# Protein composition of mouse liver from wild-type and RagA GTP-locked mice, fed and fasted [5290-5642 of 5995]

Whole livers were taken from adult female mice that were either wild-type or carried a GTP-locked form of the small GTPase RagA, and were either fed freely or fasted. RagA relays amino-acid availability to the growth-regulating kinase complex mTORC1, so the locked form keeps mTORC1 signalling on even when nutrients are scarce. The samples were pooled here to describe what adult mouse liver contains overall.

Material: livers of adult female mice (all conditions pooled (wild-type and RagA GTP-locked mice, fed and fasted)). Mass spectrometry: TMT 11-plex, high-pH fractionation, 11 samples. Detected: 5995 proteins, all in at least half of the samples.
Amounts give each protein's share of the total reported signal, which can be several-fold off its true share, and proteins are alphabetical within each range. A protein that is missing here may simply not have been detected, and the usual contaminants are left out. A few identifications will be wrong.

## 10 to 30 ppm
  Abhd5
  Ablim3
  Actg1
  Actr5
  Adat1
  Add3
  Adgrl4
  Agpat1
  Agtr1a
  Alkbh7
  Aph1a
  Apom
  Arhgef37
  Arl6ip4
  Arsg
  Atg2b
  Atp8a1
  Bmp1
  Borcs5
  Brat1
  Cacna2d1
  Ccdc97
  Ccnd1
  Cd300lg
  Cd48
  Cdc34
  Cdk12
  Celf2
  Cggbp1
  Clock
  Clp1
  Cmtm6
  Commd2
  Cops7b
  Cpsf4
  Crcp
  Crlf3
  Csnk1a1
  Cyp2j6
  Ddx3y
  Dennd2b
  Derpc
  Dffa
  Dpf2
  Egln1
  Eif1ad
  Eif1b
  Elmod2
  Eno3
  Ess2
  Etnk1
  Fam13a
  Fmnl1
  Fundc2
  Gabarapl2
  Gle1
  Glmp
  Gng12
  Hamp/Hamp2
  Hgsnat
  Hikeshi
  Hk2
  Ighv1-61
  Inhbc
  Ipo8
  Itsn1
  Jak2
  Jmy
  Khnyn
  Klc2
  Klf13
  Kxd1
  Lacc1
  Lmf1
  Lsm3
  Lztr1
  Map3k7
  Mapkap1
  Mb21d2
  Mbnl2
  Mcl1
  Mcm2
  Mettl1
  Mier1
  Mospd1
  Mtatp6
  Mtfmt
  Mtfr1
  Nat1
  Ndufa11
  Nkap/Nkapl
  Nop53
  Nrde2
  Nsrp1
  Nudt6
  Nxt1
  P01666 Ig kappa chain V-III region PC 7183
  P2rx7
  Patl1
  Pcyt1b
  Pdlim2
  Phf2
  Pi4k2b
  Plscr4
  Pnisr
  Pnpla2
  Pold1
  Polr2h
  Ppp1r18
  Ppp4r3b
  Prpf18
  Q9CWU4 UPF0690 protein C1orf52 homolog
  Qtrt1
  Rab24
  Rabac1
  Rarres2
  Reg1
  Rel
  Rftn1
  Rhd
  Ripk3
  Rnaseh2c
  Rngtt
  Robo1
  Rrp8
  Sdcbp
  Sde2
  Selenow
  Septin1
  Serinc1
  Setd2
  Slc17a5
  Slc35a3
  Slc39a4
  Slc6a9
  Slc9a9
  Smad4
  Snta1
  Snx15
  Sp3
  Spns1
  Tdrkh
  Tiam2
  Tmem134
  Tnip1
  Tprkb
  Trim3
  Trio
  Tssc4
  Ttyh2
  Txnip
  Ube2e1
  Usp15
  Usp30
  Vezt
  Vrk2
  Wdr75
  Xpo4
  Zcchc24
  Zfp36l1
  Zfpm1
  Zfyve21

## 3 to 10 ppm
  Actr8
  Adam23
  Adck2
  Adgre5
  Ak1
  Akr1c18
  Ank3
  Ankh
  Ankrd40
  Apaf1
  Aplp2
  App
  Appbp2
  Arf2
  Arhgap21
  Arhgap6
  Arhgef16
  Arnt
  Asb13
  Atp8b1
  Bnip2
  Brd8
  Bri3bp
  Bysl
  C1qc
  C1rb/C1ra
  Cacul1
  Ccdc127
  Ccdc186
  Ccm2
  Cd151
  Cdc16
  Cdc23
  Cdk7
  Ciao2a
  Cib1
  Cmc1
  Cnst
  Cobl
  Col6a6
  Commd7
  Crebbp
  Crtc2
  Ctbp2
  Ctc1
  Custos
  Cwc25
  Cwf19l2
  Cyp26a1
  Cyp2c38
  Cyp2r1
  Ddx10
  Dennd1b
  Dennd3
  Dlg1
  Dnase2
  Dus1l
  Dus2
  Dusp12
  Eif4ebp2
  Eif4h
  Eny2
  Errfi1
  Etv6
  Eva1a
  Exosc1
  F11
  Fas
  Fnbp4
  Gigyf1
  Gjb2
  Glmn
  Gmeb2
  Gp1bb
  Grwd1
  Gtpbp10
  H2ac21
  Hdac11
  Heatr6
  Hltf
  Impact
  Ints10
  Ints9
  Irf2
  Kdm2a
  Leng1
  Lsm14b
  Macf1
  Map1lc3a
  Map2k7
  Map4k3
  Mapk12
  Mcm6
  Med12/Med12l
  Med18
  Mettl17
  Mpdu1
  Mrpl34
  Mrpl42
  Mta3
  Mtfp1
  Nemp1
  Nf1
  Nin
  Nob1
  Nol8
  Nom1
  Nop9
  Nrbp1
  Nrbp2
  Nsun4
  Nt5c3a
  Nthl1
  Nudcd3
  Nudt13
  Oas3
  Ogt
  Ovca2
  P03977 Ig kappa chain V-III region 50S10.1
  Pgs1
  Plcd1
  Pld1
  Ppp1r12b
  Ppp1r9b
  Prmt9
  Pym1
  Rap2b
  Rassf8
  Rc3h1
  Rdh5
  Rfc4
  Riok2
  Ripor1
  Rpp30
  Rps6ka4
  Rps6kb2
  Rsl24d1
  Rxrg
  Saal1
  Scamp2
  Scap
  Scarf2
  Selenok
  Septin4
  Setd7
  Shq1/Suclg2
  Sirpa
  Sirt4
  Slc25a39
  Slc7a6os
  Sowahc
  Sppl2a
  Synpo
  Taf5
  Taf7
  Tax1bp3
  Tbc1d10b
  TCAIM
  Tdp2
  Tdrp
  Tgfb1i1
  Tmem126a
  Tmem160
  Tmem51
  Tmem9
  Tnfaip1
  Tpcn1
  Trim24
  Trmt11
  Twnk
  Txnl4a
  Ube2a
  Ube2j2
  Ubqln1
  Uchl5
  Urgcp
  Utp11
  Utp20
  Vamp3
  Wdr59
  Wdr89
  Wipf3
  Wwp1
  Yrdc
  Ywhab
  Zfand5
  Zmiz1
  Znf219
  Znf385a
  Znf593
  Zyg11b